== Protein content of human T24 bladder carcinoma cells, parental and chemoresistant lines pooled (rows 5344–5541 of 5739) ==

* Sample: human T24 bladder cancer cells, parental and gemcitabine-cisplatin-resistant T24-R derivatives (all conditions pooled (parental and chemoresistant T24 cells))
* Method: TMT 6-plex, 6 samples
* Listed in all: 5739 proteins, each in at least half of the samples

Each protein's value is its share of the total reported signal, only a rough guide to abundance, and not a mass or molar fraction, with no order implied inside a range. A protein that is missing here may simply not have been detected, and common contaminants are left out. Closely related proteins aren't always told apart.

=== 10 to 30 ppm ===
* A0A384MDZ8 (Aldehyde dehydrogenase (NAD(+)))
* A0A384NL58 (Heterogeneous nuclear ribonucleoproteins A2/B1)
* A8K2L6 (Annexin)
* A8K4T9 (cDNA FLJ77421, highly similar to Homo sapiens autoantigen p542 mRNA)
* A8K6S3 (cDNA FLJ77570, highly similar to Homo sapiens pleckstrin homology domain containing, family C (with FERM domain) member 1 (PLEKHC1), mRNA)
* A8K883 (cDNA FLJ77590, highly similar to Homo sapiens leucine rich repeat containing 1, mRNA)
* ACTC1 (Actin, alpha cardiac muscle 1)
* ACTR5 (Actin-related protein 5)
* ACTR8 (Actin-related protein 8)
* AKAP10 (A-kinase anchor protein 10, mitochondrial)
* ANKIB1 (Ankyrin repeat and IBR domain-containing protein 1)
* APC (Adenomatous polyposis coli protein isoform t)
* ARL2BP (ADP-ribosylation factor-like protein 2-binding protein)
* ARL4C (ADP-ribosylation factor-like protein 4C)
* ASPHD1 (ASPHD1 protein)
* ATXN1L (Ataxin-1-like)
* AVEN (Cell death regulator Aven)
* B2M (Beta-2-microglobulin)
* B2R8G6 (Peptidylprolyl isomerase)
* B2RA29 (2-(3-amino-3-carboxypropyl)histidine synthase subunit 1)
* B2RA34 (cDNA, FLJ94678, highly similar to Homo sapiens BCL2-associated athanogene 4 (BAG4), mRNA)
* B2RAD8 (cDNA, FLJ94852, highly similar to Homo sapiens eukaryotic translation initiation factor 2C, 1 (EIF2C1), mRNA)
* B2RD30 (cDNA, FLJ96431)
* B3KP18 (cDNA FLJ30946 fis, clone FEBRA2007622, highly similar to RAD50-interacting protein 1)
* B3KPQ9 (DNA-binding protein SATB)
* B3KW93 (Sodium/potassium-transporting ATPase subunit alpha)
* B3KXB8 (cDNA FLJ45106 fis, clone BRAWH3033293, highly similar to Synaptopodin)
* B3KY79 (cDNA FLJ46620 fis, clone TLUNG2000654, highly similar to Keratin, type II cytoskeletal 7)
* B4DE59 (Junction plakoglobin)
* B4DI01 (cDNA FLJ53994, highly similar to CDK5 regulatory subunit-associated protein 1)
* B4DNA3 (Adenylyl cyclase-associated protein)
* B4DNL8 (Galactosylgalactosylxylosylprotein 3-beta-glucuronosyltransferase)
* B4DRF3 (TIMELESS-interacting protein)
* B4DY51 (cDNA FLJ55546, highly similar to Protein GPR89A)
* B4DZH6 (cDNA FLJ56474, highly similar to Histone deacetylase 6)
* B4E0L2 (cDNA FLJ56706, highly similar to Bcl-2 homologous antagonist/killer)
* B4E223 (Protein SPT2 homolog)
* B4E3Q9 (Vinculin)
* B4GALT5 (Beta-1,4-galactosyltransferase 5)
* B7ZA12 (cDNA, FLJ79026, highly similar to Dual specificity protein kinase CLK1 (EC2.7.12.1))
* B7ZAC0 (Dynamin GTPase)
* B7ZW15 (phosphoglycerate mutase (2,3-diphosphoglycerate-dependent))
* BNC1 (Zinc finger protein basonuclin-1)
* C22orf8 (Chromosome 22 open reading frame 8, isoform CRA_b)
* C2CD2L (Phospholipid transfer protein C2CD2L)
* C3orf38 (Chromosome 3 open reading frame 38 isoform 3)
* CENPN (Centromere protein N)
* COMMD3 (COMM domain-containing protein 3)
* COMMD3-BMI1 (COMMD3-BMI1 readthrough)
* COMMD6 (COMM domain-containing protein 6)
* COMT (Catechol-O-methyltransferase)
* COPRS (Coordinator of PRMT5 and differentiation stimulator)
* CPNE7 (Copine-7)
* CRYL1 (Lambda-crystallin homolog)
* CSNK1E (Casein kinase I isoform epsilon)
* CSRP2BP (Alternative protein CSRP2BP)
* DENND4C (DENN domain-containing protein 4C)
* DENND5B (DENN domain-containing protein 5B)
* DHX34 (Probable ATP-dependent RNA helicase DHX34)
* DKFZp686F23130 (Uncharacterized protein DKFZp686F23130)
* DYNC2I2 (Cytoplasmic dynein 2 intermediate chain 2)
* EIF4EBP2 (eIF4EBP2 protein)
* FAM169A (Soluble lamin-associated protein of 75 kDa)
* FAM54B (Family with sequence similarity 54 member B isoform 1)
* FANCG (Fanconi anemia complementation group G isoform 3)
* FBXL12 (F-box/LRR-repeat protein 12)
* FKBP8 (Peptidylprolyl isomerase)
* FMNL1 (Formin-like protein 1)
* FRMD3 (FERM domain-containing protein 3)
* GALNT14 (Polypeptide N-acetylgalactosaminyltransferase 14)
* GCOM1 (DNA-directed RNA polymerase II subunit GRINL1A)
* GMEB2 (Glucocorticoid modulatory element binding protein 2, isoform CRA_a)
* GNA12 (Guanine nucleotide-binding protein subunit alpha-12)
* HEL-S-71p (Serotransferrin)
* IL7R (Interleukin-7 receptor subunit alpha)
* INPP5D (Phosphatidylinositol 3,4,5-trisphosphate 5-phosphatase 1)
* JADE2 (E3 ubiquitin-protein ligase Jade-2)
* KIFAP3 (Kinesin-associated protein 3)
* KIRREL1 (Kin of IRRE-like protein 1)
* KLC1 (Kinesin light chain)
* LIMK2 (LIM domain kinase 2)
* LOC402299 (Aldo_ket_red domain-containing protein)
* METTL15 (12S rRNA N(4)-cytidine methyltransferase METTL15)
* MGRN1 (RING-type E3 ubiquitin transferase)
* MPV17 (MpV17 transgene, murine homolog, glomerulosclerosis, isoform CRA_d)
* NAV2 (Neuron navigator 2)
* NT5DC2 (5'-nucleotidase domain-containing protein 2)
* NUSAP1 (Nucleolar and spindle-associated protein 1)
* ORMDL3 (ORM1-like protein 3)
* PABPC4 (Polyadenylate-binding protein)
* PHC3 (Polyhomeotic-like protein 3)
* PIGA (Phosphatidylinositol N-acetylglucosaminyltransferase)
* PIK3AP1 (Phosphoinositide 3-kinase adapter protein 1)
* PPP1R13B (Apoptosis-stimulating of p53 protein 1)
* PTPN6 (Tyrosine-protein phosphatase non-receptor type 6)
* Q6ZNF7 (cDNA FLJ16146 fis, clone BRAMY2040159, highly similar to Homo sapiens MRIP-1 mRNA)
* Q8NBH6 (Fibulin-1)
* RAB2B (Ras-related protein Rab-2B)
* RAB3IP (Rab-3A-interacting protein)
* RAP1B (RAP1B, member of RAS oncogene family, isoform CRA_a)
* RBM23 (RNA binding motif protein 23 isoform 3)
* RBMS1 (RNA binding motif single stranded interacting protein 1 isoform 1)
* RECQL4 (DNA helicase)
* RND3 (Rho-related GTP-binding protein RhoE)
* RNF169 (E3 ubiquitin-protein ligase RNF169)
* RPS6KB2 (Ribosomal protein S6 kinase beta-2)
* RTN1 (Reticulon-1)
* SCAP (Sterol regulatory element-binding protein cleavage-activating protein)
* SIN3B (Paired amphipathic helix protein Sin3b)
* SLC16A7 (Monocarboxylate transporter 2)
* SLC35C1 (GDP-fucose transporter 1)
* STIM2 (Stromal interaction molecule 2)
* STXBP5 (Syntaxin binding protein 5 (Tomosyn))
* TARBP1 (tRNA (guanosine(18)-2'-O)-methyltransferase TARBP1)
* TEAD4 (Transcriptional enhancer factor TEF-3)
* TRPC4AP (Short transient receptor potential channel 4-associated protein)
* TTK (Dual specificity protein kinase TTK)
* TUBB4A (Tubulin beta-4A chain)
* TYSND1 (Peroxisomal leader peptide-processing protease)
* UCKL1 (Uridine-cytidine kinase-like 1)
* VAMP2 (Vesicle-associated membrane protein 2)
* VHL (von Hippel-Lindau disease tumor suppressor)
* WASH (Actin nucleation promoting factor)
* WDR7 (WD repeat-containing protein 7)
* XRCC3 (Full-length cDNA clone CS0DC014YE11 of Neuroblastoma of Homo sapiens (human))
* YAP1 (Yes-associated protein 1, 65kDa, isoform CRA_b)
* ZFYVE26 (Zinc finger FYVE domain-containing protein 26)
* ZNF579 (Zinc finger protein 579)
* ZNF618 (Zinc finger protein 618)

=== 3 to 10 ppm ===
* A0A3B3IRZ5 (Coiled-coil domain-containing protein 13)
* A0MSJ5 (Sodium-ascorbic acid transporter 2)
* A4UCS8 (Phosphopyruvate hydratase)
* ACOT1 (Acyl-CoA thioesterase 1)
* ACOT2 (Acyl-coenzyme A thioesterase 2, mitochondrial)
* ARHGEF17 (Rho guanine nucleotide exchange factor 17)
* ATPAF1 (ATP synthase mitochondrial F1 complex assembly factor 1)
* B2R7M0 (Death domain-associated protein 6)
* B3KTC3 (cDNA FLJ38059 fis, clone CTONG2014946, highly similar to Gigaxonin)
* B3KWD0 (cDNA FLJ42779 fis, clone BRAWH3005300, highly similar to Exportin-1)
* B4DDI8 (cDNA FLJ53704, moderately similar to Nascent polypeptide-associated complex subunit alpha)
* B4DDR3 (cDNA FLJ52148, highly similar to Apoptosis inhibitor 5)
* B4DQE4 (cDNA FLJ51763, highly similar to Orphan nuclear receptor EAR-2)
* B4DW52 (cDNA FLJ55253, highly similar to Actin, cytoplasmic 1)
* B4DYD9 (cDNA FLJ61465, highly similar to Homo sapiens vacuolar protein sorting 37C (VPS37C), mRNA)
* B7Z3T9 (cDNA FLJ53345, highly similar to Leucine-zipper-like transcriptional regulator1)
* B7Z954 (cDNA FLJ61560, highly similar to Tight junction protein ZO-2)
* BCL2L2-PABPN1 (BCL2L2-PABPN1 readthrough)
* BICD1 (Protein bicaudal D homolog 1)
* BLM (DNA helicase)
* CBLB (E3 ubiquitin-protein ligase CBL)
* CCDC115 (Coiled-coil domain-containing protein 115)
* CENTG1 (Centaurin, gamma 1, isoform CRA_b)
* DNAJC16 (DnaJ homolog subfamily C member 16)
* DNM1 (Dynamin-1)
* DPP7 (Dipeptidyl peptidase 2)
* EFR3A (Protein EFR3 homolog A)
* ERICH1 (Glutamate-rich protein 1)
* FHOD3 (FH1/FH2 domain-containing protein 3)
* FMR1 (Synaptic functional regulator FMR1)
* GOLPH3L (Golgi phosphoprotein 3-like)
* H1-6 (Histone H1t)
* HTRA2 (Serine protease HTRA2, mitochondrial)
* IFIT2 (Interferon-induced protein with tetratricopeptide repeats 2)
* IRAK2 (Interleukin-1 receptor-associated kinase-like 2)
* LBR (Delta(14)-sterol reductase LBR)
* LIN9 (Protein lin-9 homolog)
* LRRC41 (Leucine-rich repeat-containing protein 41)
* MAFF (Transcription factor MafF)
* MCRIP2 (MAPK-regulated corepressor-interacting protein 2)
* MT1M (Metallothionein)
* MTMR3 (Phosphatidylinositol-3-phosphate phosphatase)
* NACC1 (Nucleus accumbens-associated protein 1)
* NAV3 (Neuron navigator 3)
* NRM (Nurim)
* PDSS1 (All trans-polyprenyl-diphosphate synthase PDSS1)
* PKP4 (Plakophilin-4)
* POLE2 (DNA polymerase epsilon subunit 2)
* Q6LAF9 (Cathepsin B)
* Q8WYB3 (Beta II spectrin-short isoform)
* RAP2C (Ras-related protein Rap-2c)
* RASA2 (Ras GTPase-activating protein 2)
* RBM4B (RNA-binding protein 4B)
* RBMS3 (RNA-binding motif, single-stranded-interacting protein 3)
* RRP36 (Ribosomal RNA processing protein 36 homolog)
* SDC4-ROS1_S4 (Tyrosine-protein kinase receptor)
* SDSL (L-serine ammonia-lyase)
* SFXN2 (Sideroflexin-2)
* SLC2A3 (Solute carrier family 2, facilitated glucose transporter member 3)
* SNX24 (Sorting nexin-24)
* SYNRG (Synergin gamma)
* TBCEL (Tubulin folding cofactor E-like)
* TNFAIP1 (BTB/POZ domain-containing adapter for CUL3-mediated RhoA degradation protein 2)
* TNFRSF10A (Tumor necrosis factor receptor superfamily member 10A)
* TSPYL (TSPYL protein)
* TXNL1 (Thioredoxin-like protein 1)
* UBE2D3 (Ubiquitin-conjugating enzyme E2D 3 (UBC4/5 homolog, yeast), isoform CRA_a)
* UBE3B (HECT-type E3 ubiquitin transferase)
* ZC3HDC1 (Poly (ADP-ribose) polymerase family, member 12, isoform CRA_b)